**PA0460 (DUF2780 domain-containing protein) in Pseudomonas aeruginosa [Q9I658]**

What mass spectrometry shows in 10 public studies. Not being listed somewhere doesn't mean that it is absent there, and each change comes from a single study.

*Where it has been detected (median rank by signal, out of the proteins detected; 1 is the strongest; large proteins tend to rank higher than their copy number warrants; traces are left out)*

* cultured cells | #1200 of 2800 (7 studies, 530 to 2400)

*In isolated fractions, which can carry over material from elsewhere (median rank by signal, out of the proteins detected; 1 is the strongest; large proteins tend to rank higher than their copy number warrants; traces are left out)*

* cultured cells, extracellular vesicles | #160 of 1800 (1 study)
* cultured cells, cell surface | #170 of 930 (1 study)
* cultured cells, soluble fraction | #510 of 2200 (1 study)

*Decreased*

* aztreonam (4 h) vs untreated 4 h control, in Pseudomonas aeruginosa clinical isolate LESB58 grown in cation-adjusted Mueller-Hinton broth: 2.1-fold (n=4)
* piperacillin (4 h) vs untreated 4 h control, in Pseudomonas aeruginosa clinical isolate LESB58 grown in cation-adjusted Mueller-Hinton broth: 2.2-fold (n=4)
* oxaborole-resistant mutant 10 vs wild type, in Pseudomonas aeruginosa cultured in LB medium to early stationary phase: 2.7-fold (n=4)
* oxaborole-resistant mutant 11 vs wild type, in Pseudomonas aeruginosa cultured in LB medium to early stationary phase: 2.5-fold (n=4)